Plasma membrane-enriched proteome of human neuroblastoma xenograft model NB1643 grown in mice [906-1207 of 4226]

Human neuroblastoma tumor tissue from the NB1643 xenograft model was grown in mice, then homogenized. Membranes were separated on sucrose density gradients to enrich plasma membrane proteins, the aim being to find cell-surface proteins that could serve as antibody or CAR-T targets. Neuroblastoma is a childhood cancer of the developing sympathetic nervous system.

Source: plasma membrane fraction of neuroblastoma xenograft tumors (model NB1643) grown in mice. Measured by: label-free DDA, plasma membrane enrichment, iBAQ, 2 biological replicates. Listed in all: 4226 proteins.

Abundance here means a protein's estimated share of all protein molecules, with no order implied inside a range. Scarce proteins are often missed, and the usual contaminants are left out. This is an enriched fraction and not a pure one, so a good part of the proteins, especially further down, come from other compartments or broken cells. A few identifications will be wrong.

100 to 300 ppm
gene name,accession,name,usual location
ABRACL,Q9P1F3,Costars family protein ABRACL,
ACLY,P53396,ATP-citrate synthase,cytoplasm and cytosol
ACO2,Q99798,"Aconitate hydratase, mitochondrial",mitochondrion
ACOT7,O00154,Cytosolic acyl coenzyme A thioester hydrolase,cytoplasm and cytosol
ACOX1,Q15067,Peroxisomal acyl-coenzyme A oxidase 1,peroxisome
ACTL6A,O96019,Actin-like protein 6A,nucleus
ADD1,P35611,Alpha-adducin,cytoplasm and cytoskeleton
AGPAT1,Q99943,1-acyl-sn-glycerol-3-phosphate acyltransferase alpha,endoplasmic reticulum
AIFM1,O95831,"Apoptosis-inducing factor 1, mitochondrial",mitochondrion and cytoplasm
AIP,O00170,AH receptor-interacting protein,cytoplasm
AKAP1,Q92667,"A-kinase anchor protein 1, mitochondrial",mitochondrion
AKAP12,Q02952,A-kinase anchor protein 12,cytoplasm and cell cortex
AKR1C1,Q04828,Aldo-keto reductase family 1 member C1,cytoplasm and cytosol
ANK2,Q01484,Ankyrin-2,cytoplasm and cytoskeleton
APP,P05067,Amyloid-beta precursor protein,cell membrane and membrane
ARF6,P62330,ADP-ribosylation factor 6,cytoplasm and cytosol
ARL15,Q9NXU5,ADP-ribosylation factor-like protein 15,
ARPC2,O15144,Actin-related protein 2/3 complex subunit 2,cytoplasm and cytoskeleton
ARPC3,O15145,Actin-related protein 2/3 complex subunit 3,cytoplasm and cytoskeleton
ATL2,Q8NHH9,Atlastin-2,endoplasmic reticulum
BPNT2,Q9NX62,"Golgi-resident adenosine 3',5'-bisphosphate 3'-phosphatase",Golgi
BTF3L4,Q96K17,Transcription factor BTF3 homolog 4,
CACNA2D1,P54289,Voltage-dependent calcium channel subunit alpha-2/delta-1,membrane and cell membrane
CACNA2D2,Q9NY47,Voltage-dependent calcium channel subunit alpha-2/delta-2,membrane
CAMK2G,Q13555,Calcium/calmodulin-dependent protein kinase type II subunit gamma,sarcoplasmic reticulum membrane
CAPZA2,P47755,F-actin-capping protein subunit alpha-2,
CBR1,P16152,Carbonyl reductase [NADPH] 1,cytoplasm
CD9,P21926,CD9 antigen,cell membrane and membrane
CDK1,P06493,Cyclin-dependent kinase 1,nucleus and cytoplasm
CDK5,Q00535,Cyclin-dependent kinase 5,cytoplasm and nucleus
CHCHD6,Q9BRQ6,MICOS complex subunit MIC25,mitochondrion
CHMP6,Q96FZ7,Charged multivesicular body protein 6,endomembrane system and endosome membrane
CIAO2B,Q9Y3D0,Cytosolic iron-sulfur assembly component 2B,nucleus and cytoplasm
CNDP2,Q96KP4,Cytosolic non-specific dipeptidase,cytoplasm
CNRIP1,Q96F85,CB1 cannabinoid receptor-interacting protein 1,
COPE,O14579,Coatomer subunit epsilon,cytoplasm and Golgi
COX17,Q14061,Cytochrome c oxidase copper chaperone,mitochondrion and cytoplasm
CRIP2,P52943,Cysteine-rich protein 2,
CS,O75390,"Citrate synthase, mitochondrial",mitochondrion
CSNK2B,P67870,Casein kinase II subunit beta,nucleus
CYBC1,Q9BQA9,Cytochrome b-245 chaperone 1,endoplasmic reticulum
DDRGK1,Q96HY6,DDRGK domain-containing protein 1,endoplasmic reticulum
DEGS1,O15121,Sphingolipid delta(4)-desaturase DES1,mitochondrion and endoplasmic reticulum
DNM1L,O00429,Dynamin-1-like protein,cytoplasm and cytosol
DPM1,O60762,Dolichol-phosphate mannosyltransferase subunit 1,endoplasmic reticulum
EFTUD2,Q15029,116 kDa U5 small nuclear ribonucleoprotein component,nucleus
EIF2S1,P05198,Eukaryotic translation initiation factor 2 subunit 1,cytoplasm and stress granule
EIF3I,Q13347,Eukaryotic translation initiation factor 3 subunit I,cytoplasm
EIF4H,Q15056,Eukaryotic translation initiation factor 4H,cytoplasm and perinuclear region
ELOB,Q15370,Elongin-B,nucleus
EMC7,Q9NPA0,Endoplasmic reticulum membrane protein complex subunit 7,endoplasmic reticulum
ERP44,Q9BS26,Endoplasmic reticulum resident protein 44,endoplasmic reticulum
FAM20B,O75063,Glycosaminoglycan xylosylkinase,Golgi
FDPS,P14324,Farnesyl pyrophosphate synthase,cytoplasm
FH,P07954,"Fumarate hydratase, mitochondrial",mitochondrion and cytoplasm
FHL1,Q13642,Four and a half LIM domains protein 1,cytoplasm and nucleus
FKBP1A,P62942,Peptidyl-prolyl cis-trans isomerase FKBP1A,cytoplasm and cytosol
FKBP4,Q02790,Peptidyl-prolyl cis-trans isomerase FKBP4,cytoplasm and cytosol
FUS,P35637,RNA-binding protein FUS,nucleus
GAA,P10253,Lysosomal alpha-glucosidase,lysosome
GABARAPL2,P60520,Gamma-aminobutyric acid receptor-associated protein-like 2,cytoplasmic vesicle and autophagosome
GET3,O43681,ATPase GET3,cytoplasm and endoplasmic reticulum
GNPDA1,P46926,Glucosamine-6-phosphate deaminase 1,cytoplasm
GOT1,P17174,"Aspartate aminotransferase, cytoplasmic",cytoplasm
GRHPR,Q9UBQ7,Glyoxylate reductase/hydroxypyruvate reductase,
H1-4,P10412,Histone H1.4,nucleus and chromosome
HIGD1A,Q9Y241,"HIG1 domain family member 1A, mitochondrial",mitochondrion
IGF2BP1,Q9NZI8,Insulin-like growth factor 2 mRNA-binding protein 1,nucleus and cytoplasm
IMPDH2,P12268,Inosine-5'-monophosphate dehydrogenase 2,cytoplasm and nucleus
IPO7,O95373,Importin-7,cytoplasm and nucleus
ISLR2,Q6UXK2,Immunoglobulin superfamily containing leucine-rich repeat protein 2,cell membrane
ISOC1,Q96CN7,Isochorismatase domain-containing protein 1,
ITM2C,Q9NQX7,Integral membrane protein 2C,lysosome and cell membrane
JAGN1,Q8N5M9,Protein jagunal homolog 1,endoplasmic reticulum
KTN1,Q86UP2,Kinectin,endoplasmic reticulum
LIN7C,Q9NUP9,Protein lin-7 homolog C,cell membrane and basolateral cell membrane
LRRC8C,Q8TDW0,Volume-regulated anion channel subunit LRRC8C,cell membrane and endoplasmic reticulum
M6PR,P20645,Cation-dependent mannose-6-phosphate receptor,lysosome
MAGOH,P61326,Protein mago nashi homolog,nucleus and cytoplasm
MATR3,P43243,Matrin-3,nucleus
MCOLN1,Q9GZU1,Mucolipin-1,late endosome membrane and lysosome
MMGT1,Q8N4V1,ER membrane protein complex subunit 5,endoplasmic reticulum and Golgi
MT-ND5,P03915,NADH-ubiquinone oxidoreductase chain 5,mitochondrion
MTCL3,Q5TF21,Microtubule cross-linking factor 3,membrane
MYADM,Q96S97,Myeloid-associated differentiation marker,membrane
NDUFA11,Q86Y39,NADH dehydrogenase [ubiquinone] 1 alpha subcomplex subunit 11,mitochondrion
NDUFA13,Q9P0J0,NADH dehydrogenase [ubiquinone] 1 alpha subcomplex subunit 13,mitochondrion and nucleus
NDUFB6,O95139,NADH dehydrogenase [ubiquinone] 1 beta subcomplex subunit 6,mitochondrion
NDUFB8,O95169,"NADH dehydrogenase [ubiquinone] 1 beta subcomplex subunit 8, mitochondrial",mitochondrion
NDUFB9,Q9Y6M9,NADH dehydrogenase [ubiquinone] 1 beta subcomplex subunit 9,mitochondrion
NUDT5,Q9UKK9,ADP-sugar pyrophosphatase,nucleus
ODR4,Q5SWX8,Protein odr-4 homolog,membrane
OLA1,Q9NTK5,Obg-like ATPase 1,cytoplasm and nucleus
OPA1,O60313,"Dynamin-like GTPase OPA1, mitochondrial",mitochondrion
PALM2AKAP2,Q9Y2D5,PALM2-AKAP2 fusion protein,apical cell membrane
PCMT1,P22061,Protein-L-isoaspartate(D-aspartate) O-methyltransferase,cytoplasm and cytosol
PCYOX1,Q9UHG3,Prenylcysteine oxidase 1,lysosome
PDCD5,O14737,Programmed cell death protein 5,
PGAP1,Q75T13,GPI inositol-deacylase,endoplasmic reticulum
PLXNA4,Q9HCM2,Plexin-A4,cell membrane
PNP,P00491,Purine nucleoside phosphorylase,cytoplasm
POMK,Q9H5K3,Protein O-mannose kinase,endoplasmic reticulum
PPP2R5E,Q16537,Serine/threonine-protein phosphatase 2A 56 kDa regulatory subunit epsilon isoform,cytoplasm
PPP3CA,Q08209,Protein phosphatase 3 catalytic subunit alpha,cytoplasm and cell membrane
PREB,Q9HCU5,Guanine nucleotide-exchange factor SEC12,endoplasmic reticulum and nucleus
PRPS1,P60891,Ribose-phosphate pyrophosphokinase 1,
PSMB7,Q99436,Proteasome subunit beta type-7,cytoplasm and nucleus
PSMC1,P62191,26S proteasome regulatory subunit 4,cytoplasm and nucleus
PSMD1,Q99460,26S proteasome non-ATPase regulatory subunit 1,
PSMD11,O00231,26S proteasome non-ATPase regulatory subunit 11,nucleus and cytoplasm
PSMD12,O00232,26S proteasome non-ATPase regulatory subunit 12,
PSMD2,Q13200,26S proteasome non-ATPase regulatory subunit 2,
PSMD7,P51665,26S proteasome non-ATPase regulatory subunit 7,
PSMF1,Q92530,Proteasome inhibitor PI31 subunit,cytoplasm and endoplasmic reticulum
PTK7,Q13308,Inactive tyrosine-protein kinase 7,membrane and cell junction
PTPN1,P18031,Tyrosine-protein phosphatase non-receptor type 1,endoplasmic reticulum
PYGB,P11216,"Glycogen phosphorylase, brain form",
RAB39B,Q96DA2,Ras-related protein Rab-39B,cell membrane and cytoplasmic vesicle membrane
RBMX,P38159,"RNA-binding motif protein, X chromosome",nucleus
RHEB,Q15382,GTP-binding protein Rheb,endomembrane system and lysosome
RMDN3,Q96TC7,Regulator of microtubule dynamics protein 3,mitochondrion and cytoplasm
RNF150,Q9ULK6,RING finger protein 150,membrane
ROMO1,P60602,Reactive oxygen species modulator 1,mitochondrion
RP2,O75695,Protein XRP2,cell membrane and cell projection
RPL37A,P61513,Large ribosomal subunit protein eL43,cytoplasm
RPS15,P62841,Small ribosomal subunit protein uS19,cytoplasm
RTN3,O95197,Reticulon-3,endoplasmic reticulum and Golgi
S100A10,P60903,Protein S100-A10,
S100A11,P31949,Protein S100-A11,cytoplasm and nucleus
SACM1L,Q9NTJ5,Phosphatidylinositol-3-phosphatase SAC1,endoplasmic reticulum and Golgi
SAMM50,Q9Y512,Sorting and assembly machinery component 50 homolog,mitochondrion and cytoplasm
SAR1A,Q9NR31,Small COPII coat GTPase SAR1A,endoplasmic reticulum and Golgi
SCFD1,Q8WVM8,Sec1 family domain-containing protein 1,cytoplasm and endoplasmic reticulum
SCG2,P13521,Secretogranin-2,secreted
SCRIB,Q14160,Protein scribble homolog,cell membrane and cell junction
SDC1,P18827,Syndecan-1,membrane and secreted
SDHB,P21912,"Succinate dehydrogenase [ubiquinone] iron-sulfur subunit, mitochondrial",mitochondrion
SEC11A,P67812,Signal peptidase complex catalytic subunit SEC11A,endoplasmic reticulum
SERINC1,Q9NRX5,Serine incorporator 1,endoplasmic reticulum
SFT2D2,O95562,Vesicle transport protein SFT2B,membrane
SLC25A4,P12235,ADP/ATP translocase 1,mitochondrion and membrane
SLC30A3,Q99726,Probable proton-coupled zinc antiporter SLC30A3,cytoplasmic vesicle and secretory vesicle
SLC39A10,Q9ULF5,Zinc transporter ZIP10,cell membrane and apical cell membrane
SLC39A6,Q13433,Zinc transporter ZIP6,cell membrane and cell projection
SNU13,P55769,NHP2-like protein 1,nucleus and nucleolus
SRSF2/SRSF8,Q01130,Serine/arginine-rich splicing factor 2,nucleus and nucleoplasm
STK39,Q9UEW8,STE20/SPS1-related proline-alanine-rich protein kinase,cytoplasm and nucleus
STT3B,Q8TCJ2,Dolichyl-diphosphooligosaccharide--protein glycosyltransferase subunit STT3B,endoplasmic reticulum
STX4,Q12846,Syntaxin-4,cell membrane and cell projection
SUGT1,Q9Y2Z0,Protein SGT1 homolog,cytoplasm and nucleus
SYNGR3,O43761,Synaptogyrin-3,cytoplasmic vesicle and secretory vesicle
SYNJ2BP,P57105,Synaptojanin-2-binding protein,mitochondrion
TBCB,Q99426,Tubulin-folding cofactor B,cytoplasm and cytoskeleton
TFG,Q92734,Protein TFG,endoplasmic reticulum
TFRC,P02786,Transferrin receptor protein 1,cell membrane and melanosome
TIMM13,Q9Y5L4,Mitochondrial import inner membrane translocase subunit Tim13,mitochondrion
TIMM23/TIMM23B,O14925,Mitochondrial import inner membrane translocase subunit Tim23,mitochondrion
TMED5,Q9Y3A6,Transmembrane emp24 domain-containing protein 5,endoplasmic reticulum and Golgi
TMEM128,Q5BJH2,Transmembrane protein 128,membrane
TMEM165,Q9HC07,Putative divalent cation/proton antiporter TMEM165,Golgi
TOMM7,Q9P0U1,Mitochondrial import receptor subunit TOM7 homolog,mitochondrion
TPBG,Q13641,Trophoblast glycoprotein,cell membrane
TPD52L2,O43399,Tumor protein D54,
TSG101,Q99816,Tumor susceptibility gene 101 protein,cytoplasm and early endosome membrane
TUBB4A,P04350,Tubulin beta-4A chain,cytoplasm and cytoskeleton
TUBG1/TUBG2,P23258,Tubulin gamma-1 chain,cytoplasm and cytoskeleton
TXNL1,O43396,Thioredoxin-like protein 1,cytoplasm and nucleus
U2AF2,P26368,Splicing factor U2AF 65 kDa subunit,nucleus
UBE2O,Q9C0C9,(E3-independent) E2 ubiquitin-conjugating enzyme,cytoplasm and nucleus
UBE2V1,Q13404,Ubiquitin-conjugating enzyme E2 variant 1,nucleus
UBQLN1,Q9UMX0,Ubiquilin-1,cytoplasm and nucleus
UFSP2,Q9NUQ7,Ufm1-specific protease 2,endoplasmic reticulum and cytoplasm
UQCC2,Q9BRT2,Ubiquinol-cytochrome c reductase complex assembly factor 2,mitochondrion
VIM,P08670,Vimentin,cytoplasm and cytoskeleton
VPS26B,Q4G0F5,Vacuolar protein sorting-associated protein 26B,cytoplasm and membrane
VPS28,Q9UK41,Vacuolar protein sorting-associated protein 28 homolog,cell membrane and late endosome membrane
WDR1,O75083,WD repeat-containing protein 1,cytoplasm and cytoskeleton
WDR77,Q9BQA1,Methylosome protein WDR77,nucleus and cytoplasm
YIF1B,Q5BJH7,Protein YIF1B,endoplasmic reticulum and Golgi
YIPF5,Q969M3,Protein YIPF5,endoplasmic reticulum and Golgi
ZMPSTE24,O75844,CAAX prenyl protease 1 homolog,endoplasmic reticulum and nucleus

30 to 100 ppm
gene name,accession,protein name,usual location
ACP1,P24666,Low molecular weight phosphotyrosine protein phosphatase,cytoplasm
ACTN1,P12814,Alpha-actinin-1,cytoplasm and cytoskeleton
ADD2,P35612,Beta-adducin,cytoplasm and cytoskeleton
AGPS,O00116,"Alkyldihydroxyacetonephosphate synthase, peroxisomal",peroxisome
ANK1,P16157,Ankyrin-1,cytoplasm and cytoskeleton
ANXA2,P07355,Annexin A2,secreted and extracellular space
ATP11C,Q8NB49,Phospholipid-transporting ATPase IG,cell membrane and endoplasmic reticulum
BID,P55957,BH3-interacting domain death agonist,cytoplasm and mitochondrion
BRI3BP,Q8WY22,BRI3-binding protein,mitochondrion
CAV1,Q03135,Caveolin-1,Golgi and cell membrane
CHP1,Q99653,Calcineurin B homologous protein 1,nucleus and cytoplasm
CLPTM1L,Q96KA5,Lipid scramblase CLPTM1L,endoplasmic reticulum
CLVS2,Q5SYC1,Clavesin-2,Golgi and cytoplasmic vesicle
CPD,O75976,Carboxypeptidase D,cell membrane
CRYZ,Q08257,Quinone oxidoreductase,cytoplasm
CTSB,P07858,Cathepsin B,lysosome and melanosome
CYB5R1,Q9UHQ9,NADH-cytochrome b5 reductase 1,membrane
DCTPP1,Q9H773,dCTP pyrophosphatase 1,mitochondrion and nucleus
EIF6,P56537,Eukaryotic translation initiation factor 6,cytoplasm and nucleus
EPB41,P11171,Protein 4.1,cytoplasm and cytoskeleton
EPRS1,P07814,Bifunctional glutamate/proline--tRNA ligase,cytoplasm and cytosol
ERP29,P30040,Endoplasmic reticulum resident protein 29,endoplasmic reticulum and melanosome
EZR,P15311,Ezrin,apical cell membrane and cell projection
FADS2,O95864,Acyl-CoA 6-desaturase,endoplasmic reticulum
FAM171A2,A8MVW0,Protein FAM171A2,membrane
GALNT2,Q10471,Polypeptide N-acetylgalactosaminyltransferase 2,Golgi and secreted
GARS1,P41250,Glycine--tRNA ligase,cytoplasm and cell projection
GBA1,P04062,Lysosomal acid glucosylceramidase,lysosome
GLOD4,Q9HC38,Glyoxalase domain-containing protein 4,mitochondrion
GLRX3,O76003,Glutaredoxin-3,cytoplasm and cytosol
GMFB,P60983,Glia maturation factor beta,
GOLM1,Q8NBJ4,Golgi membrane protein 1,Golgi
GORASP2,Q9H8Y8,Golgi reassembly-stacking protein 2,Golgi and endoplasmic reticulum
GPC1,P35052,Glypican-1,cell membrane and endosome
GPX1,P07203,Glutathione peroxidase 1,cytoplasm and mitochondrion
GRB2,P62993,Growth factor receptor-bound protein 2,nucleus and cytoplasm
GSTM3,P21266,Glutathione S-transferase Mu 3,cytoplasm
HDAC2,Q92769,Histone deacetylase 2,nucleus and cytoplasm
HIKESHI,Q53FT3,Protein Hikeshi,cytoplasm and cytosol
HMGA1,P17096,High mobility group protein HMG-I/HMG-Y,nucleus and chromosome
HNRNPR,O43390,Heterogeneous nuclear ribonucleoprotein R,nucleus and microsome
HSPH1,Q92598,Heat shock protein 105 kDa,cytoplasm
ITPA,Q9BY32,Inosine triphosphate pyrophosphatase,cytoplasm
LANCL1,O43813,Glutathione S-transferase LANCL1,cytoplasm and cell membrane
LDAH,Q9H6V9,Lipid droplet-associated hydrolase,lipid droplet and endoplasmic reticulum
LRRC8A,Q8IWT6,Volume-regulated anion channel subunit LRRC8A,cell membrane and lysosome
LYPLA2,O95372,Acyl-protein thioesterase 2,cytoplasm
MARCHF5,Q9NX47,E3 ubiquitin-protein ligase MARCHF5,mitochondrion and endoplasmic reticulum
MCM7,P33993,DNA replication licensing factor MCM7,nucleus and chromosome
MESD,Q14696,LRP chaperone MESD,endoplasmic reticulum
MOGS,Q13724,Mannosyl-oligosaccharide glucosidase,endoplasmic reticulum
MSMO1,Q15800,Methylsterol monooxygenase 1,endoplasmic reticulum
MT-ND4,P03905,NADH-ubiquinone oxidoreductase chain 4,mitochondrion
MTARC1,Q5VT66,Mitochondrial amidoxime-reducing component 1,mitochondrion and membrane
NDUFA7,O95182,NADH dehydrogenase [ubiquinone] 1 alpha subcomplex subunit 7,mitochondrion
NDUFB3,O43676,NADH dehydrogenase [ubiquinone] 1 beta subcomplex subunit 3,mitochondrion
NDUFB5,O43674,"NADH dehydrogenase [ubiquinone] 1 beta subcomplex subunit 5, mitochondrial",mitochondrion
NDUFC2/NDUFC2-KCTD14,O95298,NADH dehydrogenase [ubiquinone] 1 subunit C2,mitochondrion
NDUFS7,O75251,"NADH dehydrogenase [ubiquinone] iron-sulfur protein 7, mitochondrial",mitochondrion
NEDD8,Q15843,Ubiquitin-like protein NEDD8,nucleus
NOMO2/NOMO3,Q5JPE7,BOS complex subunit NOMO2,endoplasmic reticulum
NONO,Q15233,Non-POU domain-containing octamer-binding protein,nucleus and nucleolus
NSDHL,Q15738,"Sterol-4-alpha-carboxylate 3-dehydrogenase, decarboxylating",endoplasmic reticulum and lipid droplet
NUCB2,P80303,Nucleobindin-2,Golgi and membrane
NUP93,Q8N1F7,Nuclear pore complex protein Nup93,nucleus and nuclear pore complex
PABPC1,P11940,Polyadenylate-binding protein 1,cytoplasm and stress granule
PCYOX1L,Q8NBM8,Prenylcysteine oxidase 1-like,secreted
PDHB,P11177,"Pyruvate dehydrogenase E1 component subunit beta, mitochondrial",mitochondrion
PDXP,Q96GD0,Chronophin,cytoplasm and cytosol
PFDN1,O60925,Prefoldin subunit 1,
PFDN2,Q9UHV9,Prefoldin subunit 2,nucleus and cytoplasm
PGAM5,Q96HS1,"Serine/threonine-protein phosphatase PGAM5, mitochondrial",mitochondrion
PITPNB,P48739,Phosphatidylinositol transfer protein beta isoform,Golgi and endoplasmic reticulum
PLIN2,Q99541,Perilipin-2,membrane and lipid droplet
PLPPR3,Q6T4P5,Phospholipid phosphatase-related protein type 3,membrane
POLR2H,P52434,"DNA-directed RNA polymerases I, II, and III subunit RPABC3",nucleus and nucleolus
PSMC3,P17980,26S proteasome regulatory subunit 6A,cytoplasm and nucleus
PSME2,Q9UL46,Proteasome activator complex subunit 2,
PSME3,P61289,Proteasome activator complex subunit 3,nucleus and cytoplasm
PTP4A2,Q12974,Protein tyrosine phosphatase type IVA 2,cell membrane and early endosome
RAB5A,P20339,Ras-related protein Rab-5A,cell membrane and early endosome membrane
RAD23B,P54727,UV excision repair protein RAD23 homolog B,nucleus and cytoplasm
RALB,P11234,Ras-related protein Ral-B,cell membrane and midbody
RAP2C,Q9Y3L5,Ras-related protein Rap-2c,cytoplasm and recycling endosome membrane
RBBP7,Q16576,Histone-binding protein RBBP7,nucleus
RBM8A,Q9Y5S9,RNA-binding protein 8A,nucleus and cytoplasm
REEP1,Q9H902,Receptor expression-enhancing protein 1,membrane and mitochondrion
RPS18,P62269,Small ribosomal subunit protein uS13,cytoplasm
RTCB,Q9Y3I0,RNA-splicing ligase RtcB homolog,nucleus and cytoplasm
SARM1,Q6SZW1,NAD(+) hydrolase SARM1,cytoplasm and cell projection
SDF2,Q99470,Stromal cell-derived factor 2,secreted
SEC11C,Q9BY50,Signal peptidase complex catalytic subunit SEC11C,endoplasmic reticulum
SFPQ,P23246,"Splicing factor, proline- and glutamine-rich",nucleus and cytoplasm
SGTA,O43765,Small glutamine-rich tetratricopeptide repeat-containing protein alpha,cytoplasm and nucleus
SHMT2,P34897,"Serine hydroxymethyltransferase, mitochondrial",mitochondrion and cytoplasm
SLC39A14,Q15043,Metal cation symporter ZIP14,cell membrane and apical cell membrane
SLC5A6,Q9Y289,Sodium-dependent multivitamin transporter,cell membrane and apical cell membrane
SND1,Q7KZF4,Staphylococcal nuclease domain-containing protein 1,cytoplasm and nucleus
SSBP1,Q04837,"Single-stranded DNA-binding protein, mitochondrial",mitochondrion
STXBP3,O00186,Syntaxin-binding protein 3,cytoplasm and cytosol
SYNGR1,O43759,Synaptogyrin-1,cytoplasmic vesicle and secretory vesicle
TARS1,P26639,"Threonine--tRNA ligase 1, cytoplasmic",cytoplasm
TAX1BP3,O14907,Tax1-binding protein 3,cytoplasm and nucleus
TBCD,Q9BTW9,Tubulin-specific chaperone D,cell junction and tight junction
TENM4,Q6N022,Teneurin-4,cell membrane and cell projection
TH,P07101,Tyrosine 3-monooxygenase,cytoplasm and perinuclear region
TMED3,Q9Y3Q3,Transmembrane emp24 domain-containing protein 3,endoplasmic reticulum and Golgi
TMEM11,P17152,"Transmembrane protein 11, mitochondrial",mitochondrion
TMEM30A,Q9NV96,Cell cycle control protein 50A,membrane and cell membrane
TMEM33,P57088,Transmembrane protein 33,endoplasmic reticulum and melanosome
TMOD1,P28289,Tropomodulin-1,cytoplasm and cytoskeleton
TOR1AIP1,Q5JTV8,Torsin-1A-interacting protein 1,nucleus
TPI1,P60174,Triosephosphate isomerase,cytoplasm
TSPAN15,O95858,Tetraspanin-15,cell membrane and late endosome membrane
TTLL12,Q14166,Tubulin--tyrosine ligase-like protein 12,cytoplasm and midbody
U2AF1,Q01081,Splicing factor U2AF 35 kDa subunit,nucleus
UBE2Z,Q9H832,Ubiquitin-conjugating enzyme E2 Z,cytoplasm and nucleus
UMPS,P11172,Uridine 5'-monophosphate synthase,
VTI1B,Q9UEU0,Vesicle transport through interaction with t-SNAREs homolog 1B,early endosome membrane and late endosome membrane
WDFY1,Q8IWB7,WD repeat and FYVE domain-containing protein 1,early endosome
XPNPEP1,Q9NQW7,Xaa-Pro aminopeptidase 1,cytoplasm and cytosol